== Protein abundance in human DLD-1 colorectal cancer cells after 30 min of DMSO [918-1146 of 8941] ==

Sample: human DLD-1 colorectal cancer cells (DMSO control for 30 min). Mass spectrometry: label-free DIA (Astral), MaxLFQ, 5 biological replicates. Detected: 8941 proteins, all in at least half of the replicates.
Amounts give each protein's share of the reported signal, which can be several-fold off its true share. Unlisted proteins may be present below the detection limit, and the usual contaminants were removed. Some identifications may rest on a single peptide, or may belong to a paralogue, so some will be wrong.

{"gene name": "DAZAP1", "description": "DAZ-associated protein 1", "share (%)": 0.017}
{"gene name": "MYBBP1A", "description": "Myb-binding protein 1A", "share (%)": 0.017}
{"gene name": "ABCF1", "description": "ATP-binding cassette sub-family F member 1", "share (%)": 0.017}
{"gene name": "PFDN6", "description": "Prefoldin subunit 6", "share (%)": 0.017}
{"gene name": "TECR", "description": "Very-long-chain enoyl-CoA reductase", "share (%)": 0.017}
{"gene name": "TXNL1", "description": "Thioredoxin-like protein 1", "share (%)": 0.017}
{"gene name": "DDX46", "description": "Probable ATP-dependent RNA helicase DDX46", "share (%)": 0.017}
{"gene name": "PRMT5", "description": "Protein arginine N-methyltransferase 5", "share (%)": 0.017}
{"gene name": "TMCO1", "description": "Calcium load-activated calcium channel", "share (%)": 0.017}
{"gene name": "USO1", "description": "General vesicular transport factor p115", "share (%)": 0.017}
{"gene name": "UMPS", "description": "Uridine 5'-monophosphate synthase", "share (%)": 0.017}
{"gene name": "MCM5", "description": "DNA replication licensing factor MCM5", "share (%)": 0.017}
{"gene name": "PEPD", "description": "Xaa-Pro dipeptidase", "share (%)": 0.017}
{"gene name": "PPIF", "description": "Peptidyl-prolyl cis-trans isomerase F, mitochondrial", "share (%)": 0.017}
{"gene name": "NUCB2", "description": "Nucleobindin-2", "share (%)": 0.017}
{"gene name": "CLPP", "description": "ATP-dependent Clp protease proteolytic subunit, mitochondrial", "share (%)": 0.017}
{"gene name": "KTN1", "description": "Kinectin", "share (%)": 0.017}
{"gene name": "RNPEP", "description": "Aminopeptidase B", "share (%)": 0.017}
{"gene name": "PSMD12", "description": "26S proteasome non-ATPase regulatory subunit 12", "share (%)": 0.017}
{"gene name": "PFDN1", "description": "Prefoldin subunit 1", "share (%)": 0.017}
{"gene name": "CD2AP", "description": "CD2-associated protein", "share (%)": 0.017}
{"gene name": "PGM1", "description": "Phosphoglucomutase-1", "share (%)": 0.017}
{"gene name": "ARCN1", "description": "Coatomer subunit delta", "share (%)": 0.017}
{"gene name": "ABRACL", "description": "Costars family protein ABRACL", "share (%)": 0.017}
{"gene name": "DNAJC8", "description": "DnaJ homolog subfamily C member 8", "share (%)": 0.017}
{"gene name": "SCP2", "description": "Sterol carrier protein 2", "share (%)": 0.017}
{"gene name": "CSRP1", "description": "Cysteine and glycine-rich protein 1", "share (%)": 0.017}
{"gene name": "SFXN1", "description": "Sideroflexin-1", "share (%)": 0.016}
{"gene name": "PSMB3", "description": "Proteasome subunit beta type-3", "share (%)": 0.016}
{"gene name": "PSPC1", "description": "Paraspeckle component 1", "share (%)": 0.016}
{"gene name": "ZMPSTE24", "description": "CAAX prenyl protease 1 homolog", "share (%)": 0.016}
{"gene name": "NHERF1", "description": "Na(+)/H(+) exchange regulatory cofactor NHE-RF1", "share (%)": 0.016}
{"gene name": "RAB8A", "description": "Ras-related protein Rab-8A", "share (%)": 0.016}
{"gene name": "CTSD", "description": "Cathepsin D", "share (%)": 0.016}
{"gene name": "EIF5", "description": "Eukaryotic translation initiation factor 5", "share (%)": 0.016}
{"gene name": "PSMF1", "description": "Proteasome inhibitor PI31 subunit", "share (%)": 0.016}
{"gene name": "REEP5", "description": "Receptor expression-enhancing protein 5", "share (%)": 0.016}
{"gene name": "RAC2", "description": "Ras-related C3 botulinum toxin substrate 2", "share (%)": 0.016}
{"gene name": "ANXA4", "description": "Annexin A4", "share (%)": 0.016}
{"gene name": "DCTPP1", "description": "dCTP pyrophosphatase 1", "share (%)": 0.016}
{"gene name": "CORO1A", "description": "Coronin-1A", "share (%)": 0.016}
{"gene name": "GCSH", "description": "Glycine cleavage system H protein, mitochondrial", "share (%)": 0.016}
{"gene name": "ZNF609", "description": "Zinc finger protein 609", "share (%)": 0.016}
{"gene name": "HNRNPLL", "description": "Heterogeneous nuclear ribonucleoprotein L-like", "share (%)": 0.016}
{"gene name": "PRRC1", "description": "Protein PRRC1", "share (%)": 0.016}
{"gene name": "RNPS1", "description": "RNA-binding protein with serine-rich domain 1", "share (%)": 0.016}
{"gene name": "TBCB", "description": "Tubulin-folding cofactor B", "share (%)": 0.016}
{"gene name": "VSNL1", "description": "Visinin-like protein 1", "share (%)": 0.016}
{"gene name": "ESYT1", "description": "Extended synaptotagmin-1", "share (%)": 0.016}
{"gene name": "AGPS", "description": "Alkyldihydroxyacetonephosphate synthase, peroxisomal", "share (%)": 0.016}
{"gene name": "RBM25", "description": "RNA-binding protein 25", "share (%)": 0.016}
{"gene name": "TOMM20", "description": "Mitochondrial import receptor subunit TOM20 homolog", "share (%)": 0.016}
{"gene name": "PCNP", "description": "PEST proteolytic signal-containing nuclear protein", "share (%)": 0.016}
{"gene name": "SYNGR2", "description": "Synaptogyrin-2", "share (%)": 0.016}
{"gene name": "DSG2", "description": "Desmoglein-2", "share (%)": 0.016}
{"gene name": "APEH", "description": "Acylamino-acid-releasing enzyme", "share (%)": 0.016}
{"gene name": "SEC22B", "description": "Vesicle-trafficking protein SEC22b", "share (%)": 0.016}
{"gene name": "MARS1", "description": "Methionine--tRNA ligase, cytoplasmic", "share (%)": 0.016}
{"gene name": "LYN", "description": "Tyrosine-protein kinase Lyn", "share (%)": 0.016}
{"gene name": "STAT1", "description": "Signal transducer and activator of transcription 1-alpha/beta", "share (%)": 0.016}
{"gene name": "SPCS1", "description": "Signal peptidase complex subunit 1", "share (%)": 0.016}
{"gene name": "SNRNP70", "description": "U1 small nuclear ribonucleoprotein 70 kDa", "share (%)": 0.016}
{"gene name": "MCM3", "description": "DNA replication licensing factor MCM3", "share (%)": 0.016}
{"gene name": "PPP2R2A", "description": "Serine/threonine-protein phosphatase 2A 55 kDa regulatory subunit B alpha isoform", "share (%)": 0.016}
{"gene name": "SMS", "description": "Spermine synthase", "share (%)": 0.016}
{"gene name": "CCDC47", "description": "PAT complex subunit CCDC47", "share (%)": 0.016}
{"gene name": "FDFT1", "description": "Squalene synthase", "share (%)": 0.016}
{"gene name": "ATP5MK", "description": "ATP synthase F(0) complex subunit k, mitochondrial", "share (%)": 0.016}
{"gene name": "CNP", "description": "2',3'-cyclic-nucleotide 3'-phosphodiesterase", "share (%)": 0.016}
{"gene name": "ARPC2", "description": "Actin-related protein 2/3 complex subunit 2", "share (%)": 0.016}
{"gene name": "TOP2A", "description": "DNA topoisomerase 2-alpha", "share (%)": 0.016}
{"gene name": "SPCS3", "description": "Signal peptidase complex subunit 3", "share (%)": 0.016}
{"gene name": "PFAS", "description": "Phosphoribosylformylglycinamidine synthase", "share (%)": 0.016}
{"gene name": "SF3A3", "description": "Splicing factor 3A subunit 3", "share (%)": 0.016}
{"gene name": "RCC1", "description": "Regulator of chromosome condensation", "share (%)": 0.016}
{"gene name": "SCRN1", "description": "Secernin-1", "share (%)": 0.016}
{"gene name": "VPS29", "description": "Vacuolar protein sorting-associated protein 29", "share (%)": 0.015}
{"gene name": "NAA15", "description": "N-alpha-acetyltransferase 15, NatA auxiliary subunit", "share (%)": 0.015}
{"gene name": "SEC11A", "description": "Signal peptidase complex catalytic subunit SEC11A", "share (%)": 0.015}
{"gene name": "MTHFD2", "description": "Bifunctional methylenetetrahydrofolate dehydrogenase/cyclohydrolase, mitochondrial", "share (%)": 0.015}
{"gene name": "H2AC21", "description": "Histone H2A type 2-B", "share (%)": 0.015}
{"gene name": "PLS3", "description": "Plastin-3", "share (%)": 0.015}
{"gene name": "MARCKS", "description": "Myristoylated alanine-rich C-kinase substrate", "share (%)": 0.015}
{"gene name": "SDHA", "description": "Succinate dehydrogenase [ubiquinone] flavoprotein subunit, mitochondrial", "share (%)": 0.015}
{"gene name": "RBM14", "description": "RNA-binding protein 14", "share (%)": 0.015}
{"gene name": "ARL6IP5", "description": "PRA1 family protein 3", "share (%)": 0.015}
{"gene name": "ARPC1A", "description": "Actin-related protein 2/3 complex subunit 1A", "share (%)": 0.015}
{"gene name": "RAB21", "description": "Ras-related protein Rab-21", "share (%)": 0.015}
{"gene name": "PITPNB", "description": "Phosphatidylinositol transfer protein beta isoform", "share (%)": 0.015}
{"gene name": "NOP2", "description": "28S rRNA (cytosine(4447)-C(5))-methyltransferase", "share (%)": 0.015}
{"gene name": "ALDH9A1", "description": "4-trimethylaminobutyraldehyde dehydrogenase", "share (%)": 0.015}
{"gene name": "P4HA1", "description": "Prolyl 4-hydroxylase subunit alpha-1", "share (%)": 0.015}
{"gene name": "DPY30", "description": "Protein dpy-30 homolog", "share (%)": 0.015}
{"gene name": "MOGS", "description": "Mannosyl-oligosaccharide glucosidase", "share (%)": 0.015}
{"gene name": "HDGFL2", "description": "Hepatoma-derived growth factor-related protein 2", "share (%)": 0.015}
{"gene name": "UQCRB", "description": "Cytochrome b-c1 complex subunit 7", "share (%)": 0.015}
{"gene name": "COPS5", "description": "COP9 signalosome complex subunit 5", "share (%)": 0.015}
{"gene name": "BPNT1", "description": "3'(2'),5'-bisphosphate nucleotidase 1", "share (%)": 0.015}
{"gene name": "TCOF1", "description": "Treacle protein", "share (%)": 0.015}
{"gene name": "PGM3", "description": "Phosphoacetylglucosamine mutase", "share (%)": 0.015}
{"gene name": "DNAJA2", "description": "DnaJ homolog subfamily A member 2", "share (%)": 0.015}
{"gene name": "CYRIB", "description": "CYFIP-related Rac1 interactor B", "share (%)": 0.015}
{"gene name": "ATP6V1A", "description": "V-type proton ATPase catalytic subunit A", "share (%)": 0.015}
{"gene name": "TMEM43", "description": "Transmembrane protein 43", "share (%)": 0.015}
{"gene name": "SRRM1", "description": "Serine/arginine repetitive matrix protein 1", "share (%)": 0.015}
{"gene name": "ACIN1", "description": "Apoptotic chromatin condensation inducer in the nucleus", "share (%)": 0.015}
{"gene name": "MGST1", "description": "Microsomal glutathione S-transferase 1", "share (%)": 0.015}
{"gene name": "LSM1", "description": "U6 snRNA-associated Sm-like protein LSm1", "share (%)": 0.015}
{"gene name": "UCHL3", "description": "Ubiquitin carboxyl-terminal hydrolase isozyme L3", "share (%)": 0.015}
{"gene name": "PSMD9", "description": "26S proteasome non-ATPase regulatory subunit 9", "share (%)": 0.015}
{"gene name": "NUP62", "description": "Nuclear pore glycoprotein p62", "share (%)": 0.015}
{"gene name": "COPG1", "description": "Coatomer subunit gamma-1", "share (%)": 0.015}
{"gene name": "UBE2M", "description": "NEDD8-conjugating enzyme Ubc12", "share (%)": 0.015}
{"gene name": "DEK", "description": "Protein DEK", "share (%)": 0.015}
{"gene name": "SNRPA1", "description": "U2 small nuclear ribonucleoprotein A'", "share (%)": 0.015}
{"gene name": "SCOC", "description": "Short coiled-coil protein", "share (%)": 0.015}
{"gene name": "CPNE3", "description": "Copine-3", "share (%)": 0.015}
{"gene name": "PSMD5", "description": "26S proteasome non-ATPase regulatory subunit 5", "share (%)": 0.015}
{"gene name": "HSCB", "description": "Iron-sulfur cluster co-chaperone protein HscB", "share (%)": 0.015}
{"gene name": "LSM4", "description": "U6 snRNA-associated Sm-like protein LSm4", "share (%)": 0.015}
{"gene name": "DNAJB1", "description": "DnaJ homolog subfamily B member 1", "share (%)": 0.015}
{"gene name": "USP7", "description": "Ubiquitin carboxyl-terminal hydrolase 7", "share (%)": 0.015}
{"gene name": "TRMT10C", "description": "tRNA methyltransferase 10 homolog C", "share (%)": 0.015}
{"gene name": "INF2", "description": "Inverted formin-2", "share (%)": 0.015}
{"gene name": "TIAL1", "description": "Nucleolysin TIAR", "share (%)": 0.014}
{"gene name": "OSBP", "description": "Oxysterol-binding protein 1", "share (%)": 0.014}
{"gene name": "CTBP2", "description": "C-terminal-binding protein 2", "share (%)": 0.014}
{"gene name": "TUBB2A", "description": "Tubulin beta-2A chain", "share (%)": 0.014}
{"gene name": "SF1", "description": "Splicing factor 1", "share (%)": 0.014}
{"gene name": "PPID", "description": "Peptidyl-prolyl cis-trans isomerase D", "share (%)": 0.014}
{"gene name": "TRA2A", "description": "Transformer-2 protein homolog alpha", "share (%)": 0.014}
{"gene name": "PAK2", "description": "Serine/threonine-protein kinase PAK 2", "share (%)": 0.014}
{"gene name": "ACTL6A", "description": "Actin-like protein 6A", "share (%)": 0.014}
{"gene name": "HSD17B4", "description": "Peroxisomal multifunctional enzyme type 2", "share (%)": 0.014}
{"gene name": "EIF4G2", "description": "Eukaryotic translation initiation factor 4 gamma 2", "share (%)": 0.014}
{"gene name": "PGRMC2", "description": "Membrane-associated progesterone receptor component 2", "share (%)": 0.014}
{"gene name": "SLC7A1", "description": "High affinity cationic amino acid transporter 1", "share (%)": 0.014}
{"gene name": "UQCRQ", "description": "Cytochrome b-c1 complex subunit 8", "share (%)": 0.014}
{"gene name": "HP1BP3", "description": "Heterochromatin protein 1-binding protein 3", "share (%)": 0.014}
{"gene name": "NSUN2", "description": "RNA cytosine C(5)-methyltransferase NSUN2", "share (%)": 0.014}
{"gene name": "ATP6V1E1", "description": "V-type proton ATPase subunit E 1", "share (%)": 0.014}
{"gene name": "TM9SF3", "description": "Transmembrane 9 superfamily member 3", "share (%)": 0.014}
{"gene name": "BCAT2", "description": "Branched-chain-amino-acid aminotransferase, mitochondrial", "share (%)": 0.014}
{"gene name": "DNAJC9", "description": "DnaJ homolog subfamily C member 9", "share (%)": 0.014}
{"gene name": "PIN1", "description": "Peptidyl-prolyl cis-trans isomerase NIMA-interacting 1", "share (%)": 0.014}
{"gene name": "KPNA4", "description": "Importin subunit alpha-3", "share (%)": 0.014}
{"gene name": "SMAP", "description": "Small acidic protein", "share (%)": 0.014}
{"gene name": "SLC25A24", "description": "Mitochondrial adenyl nucleotide antiporter SLC25A24", "share (%)": 0.014}
{"gene name": "LYPLA2", "description": "Acyl-protein thioesterase 2", "share (%)": 0.014}
{"gene name": "ENSA", "description": "Alpha-endosulfine", "share (%)": 0.014}
{"gene name": "DHCR24", "description": "Delta(24)-sterol reductase", "share (%)": 0.014}
{"gene name": "SUCLG1", "description": "Succinate--CoA ligase [ADP/GDP-forming] subunit alpha, mitochondrial", "share (%)": 0.014}
{"gene name": "TOP3B", "description": "DNA topoisomerase 3-beta-1", "share (%)": 0.014}
{"gene name": "NAA10", "description": "N-alpha-acetyltransferase 10", "share (%)": 0.014}
{"gene name": "CAT", "description": "Catalase", "share (%)": 0.014}
{"gene name": "PCMT1", "description": "Protein-L-isoaspartate(D-aspartate) O-methyltransferase", "share (%)": 0.014}
{"gene name": "COPB2", "description": "Coatomer subunit beta'", "share (%)": 0.014}
{"gene name": "METAP1", "description": "Methionine aminopeptidase 1", "share (%)": 0.014}
{"gene name": "SDF2L1", "description": "Stromal cell-derived factor 2-like protein 1", "share (%)": 0.014}
{"gene name": "RAB25", "description": "Ras-related protein Rab-25", "share (%)": 0.014}
{"gene name": "RPRD1B", "description": "Regulation of nuclear pre-mRNA domain-containing protein 1B", "share (%)": 0.014}
{"gene name": "ZNF207", "description": "BUB3-interacting and GLEBS motif-containing protein ZNF207", "share (%)": 0.014}
{"gene name": "ANXA7", "description": "Annexin A7", "share (%)": 0.014}
{"gene name": "ATP1B1", "description": "Sodium/potassium-transporting ATPase subunit beta-1", "share (%)": 0.014}
{"gene name": "DPM1", "description": "Dolichol-phosphate mannosyltransferase subunit 1", "share (%)": 0.014}
{"gene name": "TGM2", "description": "Protein-glutamine gamma-glutamyltransferase 2", "share (%)": 0.014}
{"gene name": "PRPS2", "description": "Ribose-phosphate pyrophosphokinase 2", "share (%)": 0.014}
{"gene name": "BZW1", "description": "eIF5-mimic protein 2", "share (%)": 0.014}
{"gene name": "PRPS1", "description": "Ribose-phosphate pyrophosphokinase 1", "share (%)": 0.014}
{"gene name": "PABPN1", "description": "Polyadenylate-binding protein 2", "share (%)": 0.014}
{"gene name": "GCLC", "description": "Glutamate--cysteine ligase catalytic subunit", "share (%)": 0.014}
{"gene name": "EIF4B", "description": "Eukaryotic translation initiation factor 4B", "share (%)": 0.014}
{"gene name": "NAA50", "description": "N-alpha-acetyltransferase 50", "share (%)": 0.014}
{"gene name": "PKP2", "description": "Plakophilin-2", "share (%)": 0.014}
{"gene name": "SCARB2", "description": "Lysosome membrane protein 2", "share (%)": 0.014}
{"gene name": "NUMA1", "description": "Nuclear mitotic apparatus protein 1", "share (%)": 0.014}
{"gene name": "ADGRE5", "description": "Adhesion G protein-coupled receptor E5", "share (%)": 0.014}
{"gene name": "STT3A", "description": "Dolichyl-diphosphooligosaccharide--protein glycosyltransferase subunit STT3A", "share (%)": 0.014}
{"gene name": "CNIH4", "description": "Protein cornichon homolog 4", "share (%)": 0.014}
{"gene name": "DFFA", "description": "DNA fragmentation factor subunit alpha", "share (%)": 0.014}
{"gene name": "RRM1", "description": "Ribonucleoside-diphosphate reductase large subunit", "share (%)": 0.013}
{"gene name": "USP5", "description": "Ubiquitin carboxyl-terminal hydrolase 5", "share (%)": 0.013}
{"gene name": "NDUFS1", "description": "NADH-ubiquinone oxidoreductase 75 kDa subunit, mitochondrial", "share (%)": 0.013}
{"gene name": "LGALS3BP", "description": "Galectin-3-binding protein", "share (%)": 0.013}
{"gene name": "DSP", "description": "Desmoplakin", "share (%)": 0.013}
{"gene name": "PAPSS1", "description": "Bifunctional 3'-phosphoadenosine 5'-phosphosulfate synthase 1", "share (%)": 0.013}
{"gene name": "BLVRA", "description": "Biliverdin reductase A", "share (%)": 0.013}
{"gene name": "SNRPD1", "description": "Small nuclear ribonucleoprotein Sm D1", "share (%)": 0.013}
{"gene name": "CZIB", "description": "CXXC motif containing zinc binding protein", "share (%)": 0.013}
{"gene name": "CRYZ", "description": "Quinone oxidoreductase", "share (%)": 0.013}
{"gene name": "NDUFS6", "description": "NADH dehydrogenase [ubiquinone] iron-sulfur protein 6, mitochondrial", "share (%)": 0.013}
{"gene name": "EIF2A", "description": "Eukaryotic translation initiation factor 2A", "share (%)": 0.013}
{"gene name": "ITGA3", "description": "Integrin alpha-3", "share (%)": 0.013}
{"gene name": "VAPB", "description": "Vesicle-associated membrane protein-associated protein B/C", "share (%)": 0.013}
{"gene name": "DLAT", "description": "Dihydrolipoyllysine-residue acetyltransferase component of pyruvate dehydrogenase complex, mitochondrial", "share (%)": 0.013}
{"gene name": "LSM7", "description": "U6 snRNA-associated Sm-like protein LSm7", "share (%)": 0.013}
{"gene name": "ARHGAP1", "description": "Rho GTPase-activating protein 1", "share (%)": 0.013}
{"gene name": "PDXK", "description": "Pyridoxal kinase", "share (%)": 0.013}
{"gene name": "CCDC124", "description": "Coiled-coil domain-containing protein 124", "share (%)": 0.013}
{"gene name": "SRI", "description": "Sorcin", "share (%)": 0.013}
{"gene name": "NDUFS3", "description": "NADH dehydrogenase [ubiquinone] iron-sulfur protein 3, mitochondrial", "share (%)": 0.013}
{"gene name": "CPSF7", "description": "Cleavage and polyadenylation specificity factor subunit 7", "share (%)": 0.013}
{"gene name": "ATP5F1D", "description": "ATP synthase F(1) complex subunit delta, mitochondrial", "share (%)": 0.013}
{"gene name": "OXCT1", "description": "Succinyl-CoA:3-ketoacid coenzyme A transferase 1, mitochondrial", "share (%)": 0.013}
{"gene name": "UBTF", "description": "Nucleolar transcription factor 1", "share (%)": 0.013}
{"gene name": "DHRS7", "description": "Dehydrogenase/reductase SDR family member 7", "share (%)": 0.013}
{"gene name": "EHD1", "description": "EH domain-containing protein 1", "share (%)": 0.013}
{"gene name": "FAT1", "description": "Protocadherin Fat 1", "share (%)": 0.013}
{"gene name": "SMARCC1", "description": "SWI/SNF complex subunit SMARCC1", "share (%)": 0.013}
{"gene name": "GNB1", "description": "Guanine nucleotide-binding protein G(I)/G(S)/G(T) subunit beta-1", "share (%)": 0.013}
{"gene name": "UFM1", "description": "Ubiquitin-fold modifier 1", "share (%)": 0.013}
{"gene name": "NUP50", "description": "Nuclear pore complex protein Nup50", "share (%)": 0.013}
{"gene name": "SNX3", "description": "Sorting nexin-3", "share (%)": 0.013}
{"gene name": "KPNA3", "description": "Importin subunit alpha-4", "share (%)": 0.013}
{"gene name": "PSMD8", "description": "26S proteasome non-ATPase regulatory subunit 8", "share (%)": 0.013}
{"gene name": "SGTA", "description": "Small glutamine-rich tetratricopeptide repeat-containing protein alpha", "share (%)": 0.013}
{"gene name": "MAD2L1", "description": "Mitotic spindle assembly checkpoint protein MAD2A", "share (%)": 0.013}
{"gene name": "FARSA", "description": "Phenylalanine--tRNA ligase alpha subunit", "share (%)": 0.013}
{"gene name": "CLNS1A", "description": "Methylosome subunit pICln", "share (%)": 0.013}
{"gene name": "SEPTIN9", "description": "Septin-9", "share (%)": 0.013}
{"gene name": "LETM1", "description": "Mitochondrial proton/calcium exchanger protein", "share (%)": 0.013}
{"gene name": "UGGT1", "description": "UDP-glucose:glycoprotein glucosyltransferase 1", "share (%)": 0.013}
{"gene name": "CARS1", "description": "Cysteine--tRNA ligase, cytoplasmic", "share (%)": 0.013}
{"gene name": "LYAR", "description": "Cell growth-regulating nucleolar protein", "share (%)": 0.013}
{"gene name": "QARS1", "description": "Glutamine--tRNA ligase", "share (%)": 0.013}
{"gene name": "KHDRBS3", "description": "KH domain-containing, RNA-binding, signal transduction-associated protein 3", "share (%)": 0.013}
{"gene name": "CD81", "description": "CD81 antigen", "share (%)": 0.013}
{"gene name": "GLS", "description": "Glutaminase kidney isoform, mitochondrial", "share (%)": 0.013}
{"gene name": "HEATR1", "description": "HEAT repeat-containing protein 1", "share (%)": 0.013}